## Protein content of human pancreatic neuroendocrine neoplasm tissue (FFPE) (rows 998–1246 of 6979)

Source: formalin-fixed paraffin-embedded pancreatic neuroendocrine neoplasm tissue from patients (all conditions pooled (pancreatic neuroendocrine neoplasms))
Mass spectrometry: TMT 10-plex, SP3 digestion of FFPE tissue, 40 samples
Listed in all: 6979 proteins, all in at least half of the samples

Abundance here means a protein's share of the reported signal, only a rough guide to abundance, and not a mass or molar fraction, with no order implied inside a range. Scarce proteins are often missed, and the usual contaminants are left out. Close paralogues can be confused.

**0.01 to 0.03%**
ABCD3 ATP-binding cassette sub-family D member 3 [P28288]
ABCF1 ATP-binding cassette sub-family F member 1 [Q8NE71]
ABHD14B Putative protein-lysine deacylase ABHD14B [Q96IU4]
ACSL3 Fatty acid CoA ligase Acsl3 [O95573]
ADD1 Alpha-adducin [P35611]
ADH1B All-trans-retinol dehydrogenase [NAD(+)] ADH1B [P00325]
AGA N(4)-(beta-N-acetylglucosaminyl)-L-asparaginase [P20933]
AOC3 Amine oxidase [copper-containing] 3 [Q16853]
AP2A2 AP-2 complex subunit alpha-2 [O94973]
AP3B1 AP-3 complex subunit beta-1 [O00203]
APRT Adenine phosphoribosyltransferase [P07741]
ARF3 ADP-ribosylation factor 3 [P61204]
ARHGDIB Rho GDP-dissociation inhibitor 2 [P52566]
ARHGEF1 Rho guanine nucleotide exchange factor 1 [Q92888]
ARPC3 Actin-related protein 2/3 complex subunit 3 [O15145]
ASL Argininosuccinate lyase [P04424]
ATAD3A ATPase family AAA domain-containing protein 3A [Q9NVI7]
ATP13A1 Endoplasmic reticulum transmembrane helix translocase [Q9HD20]
ATP2B4 Plasma membrane calcium-transporting ATPase 4 [P23634]
ATP5PD ATP synthase peripheral stalk subunit d, mitochondrial [O75947]
ATP6V0A1 V-type proton ATPase 116 kDa subunit a 1 [Q93050]
ATP6V0D1 V-type proton ATPase subunit d 1 [P61421]
BOD1L1 Biorientation of chromosomes in cell division protein 1-like 1 [Q8NFC6]
BUB3 Mitotic checkpoint protein BUB3 [O43684]
CAD Multifunctional protein CAD [P27708]
CAPNS1 Calpain small subunit 1 [P04632]
CAPRIN1 Caprin-1 [Q14444]
CARS1 Cysteine--tRNA ligase, cytoplasmic [P49589]
CASK Peripheral plasma membrane protein CASK [O14936]
CBX1 Chromobox protein homolog 1 [P83916]
CCDC124 Coiled-coil domain-containing protein 124 [Q96CT7]
CCDC47 PAT complex subunit CCDC47 [Q96A33]
CDS2 Phosphatidate cytidylyltransferase 2 [O95674]
CHID1 Chitinase domain-containing protein 1 [Q9BWS9]
CHMP4B Charged multivesicular body protein 4b [Q9H444]
CLASP1 CLIP-associating protein 1 [Q7Z460]
CORO1C Coronin-1C [Q9ULV4]
COX6B1 Cytochrome c oxidase subunit 6B1 [P14854]
COX6C Cytochrome c oxidase subunit 6C [P09669]
CPS1 Carbamoyl-phosphate synthase [ammonia], mitochondrial [P31327]
CPSF6 Cleavage and polyadenylation specificity factor subunit 6 [Q16630]
CRKL Crk-like protein [P46109]
CROCC Rootletin [Q5TZA2]
CSRP1 Cysteine and glycine-rich protein 1 [P21291]
CST3 Cystatin-C [P01034]
CTBP2 C-terminal-binding protein 2 [P56545]
CTSA Lysosomal protective protein [P10619]
CTSB Cathepsin B [P07858]
CUL3 Cullin-3 [Q13618]
CUL4B Cullin-4B [Q13620]
CYB5R1 NADH-cytochrome b5 reductase 1 [Q9UHQ9]
CYRIB CYFIP-related Rac1 interactor B [Q9NUQ9]
DCXR L-xylulose reductase [Q7Z4W1]
DDX6 Probable ATP-dependent RNA helicase DDX6 [P26196]
DIABLO Diablo IAP-binding mitochondrial protein [Q9NR28]
DLG1 Disks large homolog 1 [Q12959]
DNAJB11 DnaJ homolog subfamily B member 11 [Q9UBS4]
DNAJC8 DnaJ homolog subfamily C member 8 [O75937]
DOCK7 Dedicator of cytokinesis protein 7 [Q96N67]
DSG2 Desmoglein-2 [Q14126]
ECI1 Enoyl-CoA delta isomerase 1, mitochondrial [P42126]
ECPAS Proteasome adapter and scaffold protein ECM29 [Q5VYK3]
EFEMP1 EGF-containing fibulin-like extracellular matrix protein 1 [Q12805]
EHD4 EH domain-containing protein 4 [Q9H223]
EIF1AY Eukaryotic translation initiation factor 1A, Y-chromosomal [O14602]
EIF2S1 Eukaryotic translation initiation factor 2 subunit 1 [P05198]
EIF2S3 Eukaryotic translation initiation factor 2 subunit 3 [P41091]
EIF3D Eukaryotic translation initiation factor 3 subunit D [O15371]
EIF3E Eukaryotic translation initiation factor 3 subunit E [P60228]
EIF3H Eukaryotic translation initiation factor 3 subunit H [O15372]
EIF4G2 Eukaryotic translation initiation factor 4 gamma 2 [P78344]
ELOC Elongin-C [Q15369]
EML2 Echinoderm microtubule-associated protein-like 2 [O95834]
EML4 Echinoderm microtubule-associated protein-like 4 [Q9HC35]
ENSA Alpha-endosulfine [O43768]
EPCAM Epithelial cell adhesion molecule [P16422]
EPHX2 Bifunctional epoxide hydrolase 2 [P34913]
EPS8L2 Epidermal growth factor receptor kinase substrate 8-like protein 2 [Q9H6S3]
ERO1A ERO1-like protein alpha [Q96HE7]
EWSR1 RNA-binding protein EWS [Q01844]
EXOC4 Exocyst complex component 4 [Q96A65]
FERMT2 Fermitin family homolog 2 [Q96AC1]
FKBP5 Peptidyl-prolyl cis-trans isomerase FKBP5 [Q13451]
FKBP9 Peptidyl-prolyl cis-trans isomerase FKBP9 [O95302]
FLOT1 Flotillin-1 [O75955]
FMR1 Fragile X messenger ribonucleoprotein 1 [Q06787]
FTH1 Ferritin heavy chain [P02794]
G3BP2 Ras GTPase-activating protein-binding protein 2 [Q9UN86]
G6PD Glucose-6-phosphate 1-dehydrogenase [P11413]
GBE1 1,4-alpha-glucan-branching enzyme [Q04446]
GCLC Glutamate--cysteine ligase catalytic subunit [P48506]
GFPT1 Glutamine--fructose-6-phosphate aminotransferase [isomerizing] 1 [Q06210]
GGT5 Glutathione hydrolase 5 proenzyme [P36269]
GLO1 Lactoylglutathione lyase [Q04760]
GMDS GDP-mannose 4,6 dehydratase [O60547]
GNAS Guanine nucleotide-binding protein G(s) subunit alpha isoforms XLas [Q5JWF2]
GNS N-acetylglucosamine-6-sulfatase [P15586]
GOLGA2 Golgin subfamily A member 2 [Q08379]
GOLGA4 Golgin subfamily A member 4 [Q13439]
GPS1 COP9 signalosome complex subunit 1 [Q13098]
HAGH Hydroxyacylglutathione hydrolase, mitochondrial [Q16775]
HCFC1 Host cell factor 1 [P51610]
HINT2 Adenosine 5'-monophosphoramidase HINT2 [Q9BX68]
HLA-B HLA class I histocompatibility antigen, B alpha chain [P01889]
HLA-DRB1 HLA class II histocompatibility antigen, DRB1 beta chain [P01911]
HMGB3 High mobility group protein B3 [O15347]
HMGN5 High mobility group nucleosome-binding domain-containing protein 5 [P82970]
HNRNPAB Heterogeneous nuclear ribonucleoprotein A/B [Q99729]
HSDL2 Hydroxysteroid dehydrogenase-like protein 2 [Q6YN16]
IMPA1 Inositol monophosphatase 1 [P29218]
IMPDH2 Inosine-5'-monophosphate dehydrogenase 2 [P12268]
IRGQ Immunity-related GTPase family Q protein [Q8WZA9]
IST1 IST1 homolog [P53990]
ITIH1 Inter-alpha-trypsin inhibitor heavy chain H1 [P19827]
KCTD12 BTB/POZ domain-containing protein KCTD12 [Q96CX2]
KIF1A Kinesin-like protein KIF1A [Q12756]
KIF5C Kinesin heavy chain isoform 5C [O60282]
KLC1 Kinesin light chain 1 [Q07866]
LMAN2 Vesicular integral-membrane protein VIP36 [Q12907]
LYPLA2 Acyl-protein thioesterase 2 [O95372]
MAGED2 Melanoma-associated antigen D2 [Q9UNF1]
MAGOH Protein mago nashi homolog [P61326]
MAN1A1 Mannosyl-oligosaccharide 1,2-alpha-mannosidase IA [P33908]
MAP7 Ensconsin [Q14244]
MAPRE2 Microtubule-associated protein RP/EB family member 2 [Q15555]
MAPRE3 Microtubule-associated protein RP/EB family member 3 [Q9UPY8]
ME2 NAD-dependent malic enzyme, mitochondrial [P23368]
MFAP4 Microfibril-associated glycoprotein 4 [P55083]
MTREX Exosome RNA helicase MTR4 [P42285]
MYCBP2 E3 ubiquitin-protein ligase MYCBP2 [O75592]
MYG1 MYG1 exonuclease [Q9HB07]
MYO5A Unconventional myosin-Va [Q9Y4I1]
NAGK N-acetyl-D-glucosamine kinase [Q9UJ70]
NAXE NAD(P)H-hydrate epimerase [Q8NCW5]
NBEA Neurobeachin [Q8NFP9]
NCOA5 Nuclear receptor coactivator 5 [Q9HCD5]
NDUFB11 NADH dehydrogenase [ubiquinone] 1 beta subcomplex subunit 11, mitochondrial [Q9NX14]
NEMF Ribosome quality control complex subunit NEMF [O60524]
NEXN Nexilin [Q0ZGT2]
NIPSNAP2 Protein NipSnap homolog 2 [O75323]
NIT2 Omega-amidase NIT2 [Q9NQR4]
NMT1 Glycylpeptide N-tetradecanoyltransferase 1 [P30419]
NPTN Neuroplastin [Q9Y639]
NUP205 Nuclear pore complex protein Nup205 [Q92621]
NUP214 Nuclear pore complex protein Nup214 [P35658]
OPTN Optineurin [Q96CV9]
PAK2 Serine/threonine-protein kinase PAK 2 [Q13177]
PALM Paralemmin-1 [O75781]
PCCA Propionyl-CoA carboxylase alpha chain, mitochondrial [P05165]
PCSK1N ProSAAS [Q9UHG2]
PCYT1A Choline-phosphate cytidylyltransferase A [P49585]
PDCD4 Programmed cell death protein 4 [Q53EL6]
PDS5B Sister chromatid cohesion protein PDS5 homolog B [Q9NTI5]
PGAM5 Serine/threonine-protein phosphatase PGAM5, mitochondrial [Q96HS1]
PITPNA Phosphatidylinositol transfer protein alpha isoform [Q00169]
PMPCA Mitochondrial-processing peptidase subunit alpha [Q10713]
PPM1A Protein phosphatase 1A [P35813]
PRDX4 Peroxiredoxin-4 [Q13162]
PRKCA Protein kinase C alpha type [P17252]
PRMT5 Protein arginine N-methyltransferase 5 [O14744]
PRPF19 Pre-mRNA-processing factor 19 [Q9UMS4]
PRRC2C Protein PRRC2C [Q9Y520]
PSMA4 Proteasome subunit alpha type-4 [P25789]
PSMA6 Proteasome subunit alpha type-6 [P60900]
PSMB2 Proteasome subunit beta type-2 [P49721]
PSMB5 Proteasome subunit beta type-5 [P28074]
PSMB7 Proteasome subunit beta type-7 [Q99436]
PSMD6 26S proteasome non-ATPase regulatory subunit 6 [Q15008]
PTGFRN Prostaglandin F2 receptor negative regulator [Q9P2B2]
PTGR1 Prostaglandin reductase 1 [Q14914]
PTPA Serine/threonine-protein phosphatase 2A activator [Q15257]
PTPN6 Tyrosine-protein phosphatase non-receptor type 6 [P29350]
RAB3GAP2 Rab3 GTPase-activating protein non-catalytic subunit [Q9H2M9]
RABL6 Rab-like protein 6 [Q3YEC7]
RAP1GAP2 Rap1 GTPase-activating protein 2 [Q684P5]
RBM10 RNA-binding protein 10 [P98175]
RBM12 RNA-binding protein 12 [Q9NTZ6]
RBM22 Pre-mRNA-splicing factor RBM22 [Q9NW64]
RBM3 RNA-binding protein 3 [P98179]
RBM39 RNA-binding protein 39 [Q14498]
RCC2 Protein RCC2 [Q9P258]
RDH14 Retinol dehydrogenase 14 [Q9HBH5]
REEP5 Receptor expression-enhancing protein 5 [Q00765]
RNF213 E3 ubiquitin-protein ligase RNF213 [Q63HN8]
RNF40 E3 ubiquitin-protein ligase BRE1B [O75150]
RPA1 Replication protein A 70 kDa DNA-binding subunit [P27694]
RPL27 Large ribosomal subunit protein eL27 [P61353]
RPL27A Large ribosomal subunit protein uL15 [P46776]
RPL32 Large ribosomal subunit protein eL32 [P62910]
RPL34 Large ribosomal subunit protein eL34 [P49207]
RPL36A Large ribosomal subunit protein eL42 [P83881]
RPS21 Small ribosomal subunit protein eS21 [P63220]
RPS28 Small ribosomal subunit protein eS28 [P62857]
RPS5 Small ribosomal subunit protein uS7 [P46782]
RPS8 Small ribosomal subunit protein eS8 [P62241]
RSL1D1 Ribosomal L1 domain-containing protein 1 [O76021]
RTN4 Reticulon-4 [Q9NQC3]
RUVBL1 RuvB-like 1 [Q9Y265]
SAE1 SUMO-activating enzyme subunit 1 [Q9UBE0]
SAP18 Histone deacetylase complex subunit SAP18 [O00422]
SARNP SAP domain-containing ribonucleoprotein [P82979]
SBDS Ribosome maturation protein SBDS [Q9Y3A5]
SCFD1 Sec1 family domain-containing protein 1 [Q8WVM8]
SDHB Succinate dehydrogenase [ubiquinone] iron-sulfur subunit, mitochondrial [P21912]
SEC23A Protein transport protein Sec23A [Q15436]
SEC23IP SEC23-interacting protein [Q9Y6Y8]
SERPINB6 Serpin B6 [P35237]
SERPINF1 Pigment epithelium-derived factor [P36955]
SERPINH1 Serpin H1 [P50454]
SFXN1 Sideroflexin-1 [Q9H9B4]
SH3GL1 Endophilin-A2 [Q99961]
SH3GLB1 Endophilin-B1 [Q9Y371]
SKIC3 Superkiller complex protein 3 [Q6PGP7]
SLC25A3 Solute carrier family 25 member 3 [Q00325]
SLC38A10 Solute carrier family 38 member 10 [Q9HBR0]
SMARCA2 SWI/SNF-related matrix-associated actin-dependent regulator of chromatin subfamily A member 2 [P51531]
SMOC1 SPARC-related modular calcium-binding protein 1 [Q9H4F8]
SNX12 Sorting nexin-12 [Q9UMY4]
SNX2 Sorting nexin-2 [O60749]
SPAG9 C-Jun-amino-terminal kinase-interacting protein 4 [O60271]
SPR Sepiapterin reductase [P35270]
SPTBN2 Spectrin beta chain, non-erythrocytic 2 [O15020]
SQOR Sulfide:quinone oxidoreductase, mitochondrial [Q9Y6N5]
SRP14 Signal recognition particle 14 kDa protein [P37108]
SRP68 Signal recognition particle subunit SRP68 [Q9UHB9]
SRPRA Signal recognition particle receptor subunit alpha [P08240]
SRSF4 Serine/arginine-rich splicing factor 4 [Q08170]
SST Somatostatin [P61278]
SUCLG1 Succinate--CoA ligase [ADP/GDP-forming] subunit alpha, mitochondrial [P53597]
SUCLG2 Succinate--CoA ligase [GDP-forming] subunit beta, mitochondrial [Q96I99]
SUPT16H FACT complex subunit SPT16 [Q9Y5B9]
TES Testin [Q9UGI8]
THEM6 Protein THEM6 [Q8WUY1]
TINAGL1 Tubulointerstitial nephritis antigen-like [Q9GZM7]
TMED7 Transmembrane emp24 domain-containing protein 7 [Q9Y3B3]
TMEM109 Voltage-gated monoatomic cation channel TMEM109 [Q9BVC6]
TMOD3 Tropomodulin-3 [Q9NYL9]
TMPO Lamina-associated polypeptide 2, isoform alpha [P42166]
TPD52L2 Tumor protein D54 [O43399]
TSNAX Translin-associated protein X [Q99598]
TXNL1 Thioredoxin-like protein 1 [O43396]
TYMP Thymidine phosphorylase [P19971]
UGDH UDP-glucose 6-dehydrogenase [O60701]
UQCRB Cytochrome b-c1 complex subunit 7 [P14927]
VPS29 Vacuolar protein sorting-associated protein 29 [Q9UBQ0]
WARS1 Tryptophan--tRNA ligase, cytoplasmic [P23381]
WNK1 Serine/threonine-protein kinase WNK1 [Q9H4A3]
XPNPEP1 Xaa-Pro aminopeptidase 1 [Q9NQW7]
YBX1 Y-box-binding protein 1 [P67809]